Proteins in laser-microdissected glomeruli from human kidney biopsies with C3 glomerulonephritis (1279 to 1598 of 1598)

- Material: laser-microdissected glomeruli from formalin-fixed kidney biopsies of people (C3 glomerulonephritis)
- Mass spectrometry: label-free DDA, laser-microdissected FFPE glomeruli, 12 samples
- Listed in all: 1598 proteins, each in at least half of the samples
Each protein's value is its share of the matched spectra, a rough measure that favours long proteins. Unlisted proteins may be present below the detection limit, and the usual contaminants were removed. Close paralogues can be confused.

| symbol | protein | share (ppm) | detected in |
| --- | --- | --- | --- |
| SF3B1 | Splicing factor 3B subunit 1 | 80 | 8/12 |
| USP14 | Ubiquitin carboxyl-terminal hydrolase 14 | 80 | 9/12 |
| NDUFV2 | NADH dehydrogenase [ubiquinone] flavoprotein 2, mitochondrial | 79 | 9/12 |
| PSMD12 | 26S proteasome non-ATPase regulatory subunit 12 | 79 | 10/12 |
| COPS3 | COP9 signalosome complex subunit 3 | 79 | 12/12 |
| SMC1A | Structural maintenance of chromosomes protein 1A | 79 | 7/12 |
| PRDX4 | Peroxiredoxin-4 | 79 | 10/12 |
| H2BC1 | Histone H2B type 1-A | 78 | 9/12 |
| NARS1 | Asparagine--tRNA ligase, cytoplasmic | 78 | 9/12 |
| NUTF2 | Nuclear transport factor 2 | 78 | 11/12 |
| API5 | Apoptosis inhibitor 5 | 78 | 8/12 |
| ROCK2 | Rho-associated protein kinase 2 | 78 | 8/12 |
| STK25/STK26/STK24 | Serine/threonine-protein kinase 25 | 78 | 8/12 |
| H1-3/H1-6/H1-1 | Histone H1.3 | 77 | 8/12 |
| HAGH | Hydroxyacylglutathione hydrolase, mitochondrial | 77 | 8/12 |
| RBPMS | RNA-binding protein with multiple splicing | 77 | 9/12 |
| MFAP2 | Microfibrillar-associated protein 2 | 77 | 10/12 |
| APP | Amyloid-beta precursor protein | 77 | 8/12 |
| WASF3/WASF2 | Actin-binding protein WASF3 | 77 | 9/12 |
| DDAH1 | N(G),N(G)-dimethylarginine dimethylaminohydrolase 1 | 77 | 7/12 |
| HARS1 | Histidine--tRNA ligase, cytoplasmic | 76 | 9/12 |
| SAR1B | Small COPII coat GTPase SAR1B | 76 | 8/12 |
| RUVBL1 | RuvB-like 1 | 76 | 9/12 |
| MSI1/MSI2 | RNA-binding protein Musashi homolog 1 | 76 | 9/12 |
| CD34 | Hematopoietic progenitor cell antigen CD34 | 75 | 11/12 |
| LRP8 | Low-density lipoprotein receptor-related protein 8 | 75 | 11/12 |
| COX6B1 | Cytochrome c oxidase subunit 6B1 | 75 | 7/12 |
| USP7 | Ubiquitin carboxyl-terminal hydrolase 7 | 75 | 8/12 |
| DAZAP1 | DAZ-associated protein 1 | 74 | 10/12 |
| RPL38 | Large ribosomal subunit protein eL38 | 74 | 12/12 |
| PITPNB | Phosphatidylinositol transfer protein beta isoform | 74 | 8/12 |
| RBM8A | RNA-binding protein 8A | 74 | 8/12 |
| LUC7L3 | Luc7-like protein 3 | 74 | 8/12 |
| MAP2 | Microtubule-associated protein 2 | 74 | 8/12 |
| CD151 | CD151 antigen | 73 | 9/12 |
| GNA13 | Guanine nucleotide-binding protein subunit alpha-13 | 73 | 8/12 |
| UBE2V1 | Ubiquitin-conjugating enzyme E2 variant 1 | 73 | 10/12 |
| UFM1 | Ubiquitin-fold modifier 1 | 73 | 11/12 |
| SNU13 | NHP2-like protein 1 | 73 | 8/12 |
| MRGPRF | Mas-related G-protein coupled receptor member F | 73 | 9/12 |
| IGHV3-21/IGHV3-43/IGHV3-20/… | Immunoglobulin heavy variable 3-21 | 73 | 7/12 |
| GOT1 | Aspartate aminotransferase, cytoplasmic | 73 | 9/12 |
| THY1 | Thy-1 membrane glycoprotein | 73 | 6/12 |
| TMX1 | Thioredoxin-related transmembrane protein 1 | 72 | 11/12 |
| IGHV3-72 | Immunoglobulin heavy variable 3-72 | 72 | 9/12 |
| SUMF2 | Inactive C-alpha-formylglycine-generating enzyme 2 | 72 | 9/12 |
| BTF3 | Transcription factor BTF3 | 72 | 8/12 |
| UBR4 | E3 ubiquitin-protein ligase UBR4 | 72 | 8/12 |
| SPCS2 | Signal peptidase complex subunit 2 | 72 | 8/12 |
| PON2 | Serum paraoxonase/arylesterase 2 | 72 | 9/12 |
| CMAS | N-acylneuraminate cytidylyltransferase | 72 | 8/12 |
| NRP1 | Neuropilin-1 | 72 | 9/12 |
| CHTOP | Chromatin target of PRMT1 protein | 71 | 8/12 |
| NDUFB9 | NADH dehydrogenase [ubiquinone] 1 beta subcomplex subunit 9 | 71 | 7/12 |
| QDPR | Dihydropteridine reductase | 71 | 8/12 |
| WFS1 | Wolframin | 71 | 8/12 |
| TXNL1 | Thioredoxin-like protein 1 | 71 | 6/12 |
| SBDS | Ribosome maturation protein SBDS | 71 | 8/12 |
| PC | Pyruvate carboxylase, mitochondrial | 71 | 6/12 |
| SNRPA | U1 small nuclear ribonucleoprotein A | 71 | 8/12 |
| COL15A1 | Collagen alpha-1(XV) chain | 70 | 6/12 |
| RPL31 | Large ribosomal subunit protein eL31 | 70 | 8/12 |
| CPNE2 | Copine-2 | 70 | 9/12 |
| FIS1 | Mitochondrial fission 1 protein | 70 | 7/12 |
| MMP9 | Matrix metalloproteinase-9 | 70 | 7/12 |
| LRRFIP1 | Leucine-rich repeat flightless-interacting protein 1 | 69 | 7/12 |
| PPT1 | Palmitoyl-protein thioesterase 1 | 69 | 8/12 |
| KRT18 | Keratin, type I cytoskeletal 18 | 69 | 6/12 |
| NDUFA4 | Cytochrome c oxidase subunit NDUFA4 | 69 | 10/12 |
| GSTM1/GSTM4 | Glutathione S-transferase Mu 1 | 69 | 6/12 |
| CASK | Peripheral plasma membrane protein CASK | 69 | 9/12 |
| SPTB | Spectrin beta chain, erythrocytic | 69 | 7/12 |
| CFL2 | Cofilin-2 | 69 | 9/12 |
| AIP | AH receptor-interacting protein | 68 | 9/12 |
| RARRES2 | Retinoic acid receptor responder protein 2 | 68 | 9/12 |
| SNTB1 | Beta-1-syntrophin | 68 | 7/12 |
| GYG1 | Glycogenin-1 | 68 | 8/12 |
| EIF6 | Eukaryotic translation initiation factor 6 | 68 | 8/12 |
| NDUFV1 | NADH dehydrogenase [ubiquinone] flavoprotein 1, mitochondrial | 68 | 8/12 |
| RALB | Ras-related protein Ral-B | 68 | 8/12 |
| TFG | Protein TFG | 67 | 8/12 |
| DEK | Protein DEK | 67 | 8/12 |
| AHCYL1 | S-adenosylhomocysteine hydrolase-like protein 1 | 67 | 8/12 |
| RAB11FIP1/RAB11FIP2 | Rab11 family-interacting protein 1 | 67 | 8/12 |
| CPM | Carboxypeptidase M | 67 | 8/12 |
| PDAP1 | 28 kDa heat- and acid-stable phosphoprotein | 67 | 8/12 |
| PRAF2 | PRA1 family protein 2 | 67 | 9/12 |
| RIPOR1 | Rho family-interacting cell polarization regulator 1 | 67 | 7/12 |
| TMED9 | Transmembrane emp24 domain-containing protein 9 | 67 | 9/12 |
| MATN2 | Matrilin-2 | 66 | 7/12 |
| FNBP1L | Formin-binding protein 1-like | 66 | 8/12 |
| IGKV3-7/IGKV3D-7/IGKV3-15 | Probable non-functional immunoglobulin kappa variable 3-7 | 65 | 8/12 |
| MAT2B | Methionine adenosyltransferase 2 subunit beta | 65 | 8/12 |
| DPP3 | Dipeptidyl peptidase 3 | 65 | 7/12 |
| MAT2A/MAT1A | S-adenosylmethionine synthase isoform type-2 | 65 | 6/12 |
| CTBP2/CTBP1 | C-terminal-binding protein 2 | 64 | 8/12 |
| ALDH16A1 | Aldehyde dehydrogenase family 16 member A1 | 64 | 8/12 |
| SNRPA1 | U2 small nuclear ribonucleoprotein A' | 64 | 8/12 |
| EIF5 | Eukaryotic translation initiation factor 5 | 64 | 7/12 |
| RAB8A | Ras-related protein Rab-8A | 64 | 7/12 |
| G6PD | Glucose-6-phosphate 1-dehydrogenase | 64 | 8/12 |
| CAV1 | Caveolin-1 | 64 | 8/12 |
| ELOB | Elongin-B | 63 | 8/12 |
| EIF3G | Eukaryotic translation initiation factor 3 subunit G | 63 | 8/12 |
| ITGA6 | Integrin alpha-6 | 63 | 7/12 |
| SNX5 | Sorting nexin-5 | 62 | 8/12 |
| HEBP2 | Heme-binding protein 2 | 62 | 9/12 |
| QKI | KH domain-containing RNA-binding protein QKI | 62 | 6/12 |
| ERLIN1/ERLIN2 | Erlin-1 | 62 | 8/12 |
| EIF2S2 | Eukaryotic translation initiation factor 2 subunit 2 | 62 | 9/12 |
| ITGA2 | Integrin alpha-2 | 62 | 8/12 |
| FAU | Ubiquitin-like FUBI-ribosomal protein eS30 fusion protein | 61 | 9/12 |
| PURB | Transcriptional regulator protein Pur-beta | 61 | 7/12 |
| RPA3 | Replication protein A 14 kDa subunit | 61 | 8/12 |
| ACOT2/ACOT6/ACOT1 | Acyl-coenzyme A thioesterase 2, mitochondrial | 61 | 6/12 |
| EEF1E1 | Eukaryotic translation elongation factor 1 epsilon-1 | 60 | 9/12 |
| GPNMB | Transmembrane glycoprotein NMB | 60 | 9/12 |
| RHOG | Rho-related GTP-binding protein RhoG | 60 | 7/12 |
| NIT2 | Omega-amidase NIT2 | 60 | 7/12 |
| NRAS/KRAS | GTPase NRas | 59 | 8/12 |
| SH3GL1/SH3GL2 | Endophilin-A2 | 59 | 9/12 |
| GPHN | Gephyrin | 59 | 7/12 |
| TJP2 | Tight junction protein 2 | 59 | 7/12 |
| VAMP5 | Vesicle-associated membrane protein 5 | 58 | 6/12 |
| TRIP10 | Cdc42-interacting protein 4 | 58 | 6/12 |
| DCTN3 | Dynactin subunit 3 | 57 | 8/12 |
| PFDN6 | Prefoldin subunit 6 | 57 | 7/12 |
| CHMP2A | Charged multivesicular body protein 2a | 57 | 8/12 |
| TOMM70 | Mitochondrial import receptor subunit TOM70 | 57 | 9/12 |
| RRAS2 | Ras-related protein R-Ras2 | 57 | 7/12 |
| PTPN23 | Tyrosine-protein phosphatase non-receptor type 23 | 57 | 7/12 |
| COPZ1 | Coatomer subunit zeta-1 | 57 | 9/12 |
| GSTM2 | Glutathione S-transferase Mu 2 | 57 | 6/12 |
| RAB8B | Ras-related protein Rab-8B | 57 | 9/12 |
| SCOC | Short coiled-coil protein | 56 | 8/12 |
| VTI1A | Vesicle transport through interaction with t-SNAREs homolog 1A | 56 | 7/12 |
| ANP32E | Acidic leucine-rich nuclear phosphoprotein 32 family member E | 56 | 7/12 |
| EXOC3L2 | Exocyst complex component 3-like protein 2 | 56 | 7/12 |
| HCFC1 | Host cell factor 1 | 56 | 6/12 |
| TSTD1 | Thiosulfate:glutathione sulfurtransferase | 56 | 7/12 |
| ANGPTL6 | Angiopoietin-related protein 6 | 56 | 7/12 |
| FABP1 | Fatty acid-binding protein, liver | 56 | 6/12 |
| CBR3 | Carbonyl reductase [NADPH] 3 | 56 | 9/12 |
| DDX46 | Probable ATP-dependent RNA helicase DDX46 | 56 | 8/12 |
| IPO5 | Importin-5 | 56 | 8/12 |
| CYC1 | Cytochrome c1, heme protein, mitochondrial | 56 | 7/12 |
| DHRS7 | Dehydrogenase/reductase SDR family member 7 | 56 | 8/12 |
| COPS5 | COP9 signalosome complex subunit 5 | 56 | 7/12 |
| SRRT | Serrate RNA effector molecule homolog | 56 | 6/12 |
| ARL3 | ADP-ribosylation factor-like protein 3 | 56 | 7/12 |
| CHMP4B | Charged multivesicular body protein 4b | 56 | 7/12 |
| RHOC | Rho-related GTP-binding protein RhoC | 55 | 8/12 |
| ATP5ME | ATP synthase F(0) complex subunit e, mitochondrial | 55 | 9/12 |
| STMN1/STMN4 | Stathmin | 55 | 7/12 |
| LRPPRC | Leucine-rich PPR motif-containing protein, mitochondrial | 55 | 7/12 |
| UBQLN4/UBQLN1 | Ubiquilin-4 | 55 | 7/12 |
| ATP5PF | ATP synthase peripheral stalk subunit F6, mitochondrial | 55 | 8/12 |
| ABRACL | Costars family protein ABRACL | 55 | 6/12 |
| RNPS1 | RNA-binding protein with serine-rich domain 1 | 55 | 7/12 |
| ARHGEF2 | Rho guanine nucleotide exchange factor 2 | 55 | 6/12 |
| LMCD1 | LIM and cysteine-rich domains protein 1 | 55 | 8/12 |
| UBE2M | NEDD8-conjugating enzyme Ubc12 | 55 | 8/12 |
| PLA2R1 | Secretory phospholipase A2 receptor | 54 | 7/12 |
| PRX | Periaxin | 54 | 8/12 |
| NPEPL1 | Probable aminopeptidase NPEPL1 | 54 | 8/12 |
| TAX1BP3 | Tax1-binding protein 3 | 54 | 7/12 |
| SUCLG1 | Succinate--CoA ligase [ADP/GDP-forming] subunit alpha, mitochondrial | 54 | 8/12 |
| LGALS8 | Galectin-8 | 54 | 8/12 |
| CTSC | Dipeptidyl peptidase 1 | 54 | 8/12 |
| HIP1 | Huntingtin-interacting protein 1 | 54 | 6/12 |
| HIBCH | 3-hydroxyisobutyryl-CoA hydrolase, mitochondrial | 53 | 6/12 |
| PSMD6 | 26S proteasome non-ATPase regulatory subunit 6 | 53 | 8/12 |
| IGKV2-28/IGKV2D-30/IGKV2-40/… | Immunoglobulin kappa variable 2-28 | 53 | 7/12 |
| GSDMA | Gasdermin-A | 53 | 6/12 |
| NEB | Nebulin | 53 | 9/12 |
| CST6 | Cystatin-M | 52 | 8/12 |
| IARS2 | Isoleucine--tRNA ligase, mitochondrial | 52 | 8/12 |
| EDF1 | Endothelial differentiation-related factor 1 | 52 | 7/12 |
| IGHV3-74/IGHV3-66/IGHV7-4-1/… | Immunoglobulin heavy variable 3-74 | 52 | 6/12 |
| PEF1 | Peflin | 51 | 7/12 |
| PPP2R2A/PPP2R2B/PPP2R2D | Serine/threonine-protein phosphatase 2A 55 kDa regulatory subunit B alpha isoform | 51 | 6/12 |
| GMFG | Glia maturation factor gamma | 51 | 6/12 |
| NDUFS2 | NADH dehydrogenase [ubiquinone] iron-sulfur protein 2, mitochondrial | 51 | 7/12 |
| HMGA1 | High mobility group protein HMG-I/HMG-Y | 50 | 6/12 |
| CDS2 | Phosphatidate cytidylyltransferase 2 | 50 | 7/12 |
| PPA2 | Inorganic pyrophosphatase 2, mitochondrial | 50 | 6/12 |
| EXOC2 | Exocyst complex component 2 | 50 | 8/12 |
| CPNE8 | Copine-8 | 50 | 6/12 |
| CLINT1 | Clathrin interactor 1 | 50 | 8/12 |
| HLA-DPA1 | HLA class II histocompatibility antigen, DP alpha 1 chain | 50 | 8/12 |
| SEPHS1 | Selenide, water dikinase 1 | 50 | 6/12 |
| GLG1 | Golgi apparatus protein 1 | 49 | 7/12 |
| ZNF207 | BUB3-interacting and GLEBS motif-containing protein ZNF207 | 49 | 8/12 |
| VPS11 | Vacuolar protein sorting-associated protein 11 homolog | 49 | 8/12 |
| PRKRA | Interferon-inducible double-stranded RNA-dependent protein kinase activator A | 49 | 7/12 |
| HOOK3 | Protein Hook homolog 3 | 49 | 7/12 |
| ARPC5L | Actin-related protein 2/3 complex subunit 5-like protein | 49 | 8/12 |
| HMGN1 | Non-histone chromosomal protein HMG-14 | 49 | 8/12 |
| EIF3F | Eukaryotic translation initiation factor 3 subunit F | 49 | 7/12 |
| UBAP2L | Ubiquitin-associated protein 2-like | 49 | 7/12 |
| SPARC | SPARC | 48 | 7/12 |
| UBTF | Nucleolar transcription factor 1 | 48 | 7/12 |
| WIPF3 | WAS/WASL-interacting protein family member 3 | 48 | 7/12 |
| AARS1 | Alanine--tRNA ligase, cytoplasmic | 48 | 6/12 |
| HPCAL1/NCALD/HPCA | Hippocalcin-like protein 1 | 48 | 7/12 |
| STOML2 | Stomatin-like protein 2, mitochondrial | 47 | 6/12 |
| CNP | 2',3'-cyclic-nucleotide 3'-phosphodiesterase | 47 | 6/12 |
| TWF2 | Twinfilin-2 | 47 | 7/12 |
| C1R/C1RL | Complement C1r subcomponent | 46 | 6/12 |
| CCDC124 | Coiled-coil domain-containing protein 124 | 46 | 7/12 |
| PITPNA | Phosphatidylinositol transfer protein alpha isoform | 46 | 8/12 |
| NANS | N-acetylneuraminate-9-phosphate synthase | 46 | 7/12 |
| PSMB5 | Proteasome subunit beta type-5 | 45 | 8/12 |
| TAP2 | Antigen peptide transporter 2 | 45 | 6/12 |
| CEACAM5/CEACAM1 | Cell adhesion molecule CEACAM5 | 45 | 6/12 |
| ACAA1 | 3-ketoacyl-CoA thiolase, peroxisomal | 45 | 6/12 |
| PFDN2 | Prefoldin subunit 2 | 45 | 7/12 |
| SEPTIN5 | Septin-5 | 45 | 6/12 |
| NDUFA9 | NADH dehydrogenase [ubiquinone] 1 alpha subcomplex subunit 9, mitochondrial | 44 | 6/12 |
| PDCD4 | Programmed cell death protein 4 | 44 | 6/12 |
| SYNE2 | Nesprin-2 | 44 | 6/12 |
| UBE2I | SUMO-conjugating enzyme UBC9 | 44 | 7/12 |
| PAICS | Bifunctional phosphoribosylaminoimidazole carboxylase/phosphoribosylaminoimidazole succinocarboxamide synthetase | 44 | 7/12 |
| HSPB6 | Heat shock protein beta-6 | 44 | 7/12 |
| GAA | Lysosomal alpha-glucosidase | 44 | 6/12 |
| SNAP23 | Synaptosomal-associated protein 23 | 43 | 7/12 |
| CPPED1 | Serine/threonine-protein phosphatase CPPED1 | 43 | 7/12 |
| C1S/MASP1 | Complement C1s subcomponent | 43 | 7/12 |
| PHLDB1 | Pleckstrin homology-like domain family B member 1 | 43 | 6/12 |
| NHLRC2 | NHL repeat-containing protein 2 | 43 | 7/12 |
| PCBD1 | Pterin-4-alpha-carbinolamine dehydratase | 43 | 6/12 |
| DIABLO | Diablo IAP-binding mitochondrial protein | 43 | 6/12 |
| DDX6 | Probable ATP-dependent RNA helicase DDX6 | 43 | 7/12 |
| CSK | Tyrosine-protein kinase CSK | 43 | 7/12 |
| EML1 | Echinoderm microtubule-associated protein-like 1 | 43 | 6/12 |
| TMEM205 | Transmembrane protein 205 | 42 | 7/12 |
| EIF2AK2 | Interferon-induced, double-stranded RNA-activated protein kinase | 42 | 7/12 |
| CD47 | Leukocyte surface antigen CD47 | 42 | 6/12 |
| EFCAB5 | EF-hand calcium-binding domain-containing protein 5 | 41 | 6/12 |
| PSMD14 | 26S proteasome non-ATPase regulatory subunit 14 | 41 | 7/12 |
| NDUFB4 | NADH dehydrogenase [ubiquinone] 1 beta subcomplex subunit 4 | 41 | 7/12 |
| KGD4 | Alpha-ketoglutarate dehydrogenase component 4 | 41 | 6/12 |
| ADRM1 | Proteasomal ubiquitin receptor ADRM1 | 41 | 7/12 |
| TARS1 | Threonine--tRNA ligase 1, cytoplasmic | 41 | 6/12 |
| AP3S1 | AP-3 complex subunit sigma-1 | 41 | 7/12 |
| MGST3 | Glutathione S-transferase 3, mitochondrial | 40 | 7/12 |
| NDUFA10 | NADH dehydrogenase [ubiquinone] 1 alpha subcomplex subunit 10, mitochondrial | 40 | 6/12 |
| IGHV1-69D/IGHV1-3/IGHV1-69/… | Immunoglobulin heavy variable 1-69D | 40 | 6/12 |
| UGDH | UDP-glucose 6-dehydrogenase | 40 | 6/12 |
| LRG1 | Leucine-rich alpha-2-glycoprotein | 40 | 6/12 |
| FLNC | Filamin-C | 39 | 6/12 |
| PGM5 | Phosphoglucomutase-like protein 5 | 39 | 6/12 |
| RCN2 | Reticulocalbin-2 | 39 | 6/12 |
| NT5E | 5'-nucleotidase | 39 | 6/12 |
| HS1BP3 | HCLS1-binding protein 3 | 38 | 7/12 |
| PPFIBP1/PPFIBP2 | Liprin-beta-1 | 38 | 7/12 |
| OXSR1 | Serine/threonine-protein kinase OSR1 | 38 | 6/12 |
| HACD3 | Very-long-chain (3R)-3-hydroxyacyl-CoA dehydratase 3 | 38 | 7/12 |
| RIDA | 2-iminobutanoate/2-iminopropanoate deaminase | 38 | 6/12 |
| PSMD13 | 26S proteasome non-ATPase regulatory subunit 13 | 38 | 6/12 |
| AP2S1 | AP-2 complex subunit sigma | 38 | 6/12 |
| POGLUT3 | Protein O-glucosyltransferase 3 | 38 | 7/12 |
| DDX19B | ATP-dependent RNA helicase DDX19B | 37 | 6/12 |
| PAPSS1 | Bifunctional 3'-phosphoadenosine 5'-phosphosulfate synthase 1 | 37 | 6/12 |
| ECHDC1 | Ethylmalonyl-CoA decarboxylase | 37 | 7/12 |
| POR | NADPH--cytochrome P450 reductase | 37 | 7/12 |
| LIMCH1 | LIM and calponin homology domains-containing protein 1 | 37 | 6/12 |
| RPS29 | Small ribosomal subunit protein uS14 | 37 | 7/12 |
| ACTL6A | Actin-like protein 6A | 37 | 6/12 |
| ENAH | Protein enabled homolog | 36 | 6/12 |
| MARCKS | Myristoylated alanine-rich C-kinase substrate | 36 | 7/12 |
| IMPA1 | Inositol monophosphatase 1 | 36 | 6/12 |
| NECTIN2 | Nectin-2 | 36 | 7/12 |
| HYDIN | Hydrocephalus-inducing protein homolog | 36 | 7/12 |
| PPP1R2/PPP1R2B | Protein phosphatase inhibitor 2 | 36 | 7/12 |
| OPA1 | Dynamin-like GTPase OPA1, mitochondrial | 36 | 6/12 |
| RECQL | ATP-dependent DNA helicase Q1 | 35 | 6/12 |
| TAP1 | Antigen peptide transporter 1 | 35 | 6/12 |
| YBX3 | Y-box-binding protein 3 | 35 | 6/12 |
| TST | Thiosulfate sulfurtransferase | 35 | 6/12 |
| BAX | Apoptosis regulator BAX | 35 | 6/12 |
| HSBP1 | Heat shock factor-binding protein 1 | 34 | 6/12 |
| BTF3L4 | Transcription factor BTF3 homolog 4 | 34 | 6/12 |
| NUMB | Protein numb homolog | 34 | 6/12 |
| COASY | Bifunctional coenzyme A synthase | 34 | 6/12 |
| SIAE | Sialate O-acetylesterase | 34 | 6/12 |
| DR1 | Protein Dr1 | 34 | 6/12 |
| SPTBN2 | Spectrin beta chain, non-erythrocytic 2 | 34 | 6/12 |
| NDUFB10 | NADH dehydrogenase [ubiquinone] 1 beta subcomplex subunit 10 | 33 | 6/12 |
| ACOT9 | Acyl-coenzyme A thioesterase 9, mitochondrial | 33 | 6/12 |
| GNAI3 | Guanine nucleotide-binding protein G(i) subunit alpha-3 | 33 | 6/12 |
| GLRX3 | Glutaredoxin-3 | 33 | 6/12 |
| SEC24C | Protein transport protein Sec24C | 33 | 6/12 |
| ATL3 | Atlastin-3 | 33 | 6/12 |
| PFDN5 | Prefoldin subunit 5 | 31 | 6/12 |
| SNRPGP15/SNRPG | Putative small nuclear ribonucleoprotein G-like protein 15 | 31 | 6/12 |
| GPD2 | Glycerol-3-phosphate dehydrogenase, mitochondrial | 31 | 6/12 |
| PLPBP | Pyridoxal phosphate homeostasis protein | 31 | 6/12 |
| IARS1 | Isoleucine--tRNA ligase, cytoplasmic | 31 | 6/12 |
| FARSB | Phenylalanine--tRNA ligase beta subunit | 31 | 6/12 |
| CD248 | Endosialin | 31 | 6/12 |
| MTPN | Myotrophin | 31 | 6/12 |
| NIPSNAP2 | Protein NipSnap homolog 2 | 30 | 6/12 |
| NAXE | NAD(P)H-hydrate epimerase | 30 | 6/12 |
| STT3A | Dolichyl-diphosphooligosaccharide--protein glycosyltransferase subunit STT3A | 30 | 6/12 |
| AP3B1/AP3B2 | AP-3 complex subunit beta-1 | 30 | 6/12 |
| SACM1L | Phosphatidylinositol-3-phosphatase SAC1 | 30 | 6/12 |
| HSDL2 | Hydroxysteroid dehydrogenase-like protein 2 | 30 | 6/12 |
| NDUFS4 | NADH dehydrogenase [ubiquinone] iron-sulfur protein 4, mitochondrial | 30 | 6/12 |
| ARF5 | ADP-ribosylation factor 5 | 30 | 6/12 |
| NCK2/NCK1 | Cytoplasmic protein NCK2 | 30 | 6/12 |
| NUBP2 | Cytosolic Fe-S cluster assembly factor NUBP2 | 29 | 6/12 |
| RAB13 | Ras-related protein Rab-13 | 29 | 6/12 |
| IAH1 | Isoamyl acetate-hydrolyzing esterase 1 homolog | 29 | 6/12 |
| GART | Trifunctional purine biosynthetic protein adenosine-3 | 29 | 6/12 |
| BAG3 | BAG family molecular chaperone regulator 3 | 29 | 6/12 |
| EIF3J | Eukaryotic translation initiation factor 3 subunit J | 29 | 6/12 |
| SLC27A3 | Long-chain fatty acid transport protein 3 | 29 | 6/12 |
| PPIH | Peptidyl-prolyl cis-trans isomerase H | 28 | 6/12 |
| CREB1/ATF1 | Cyclic AMP-responsive element-binding protein 1 | 28 | 6/12 |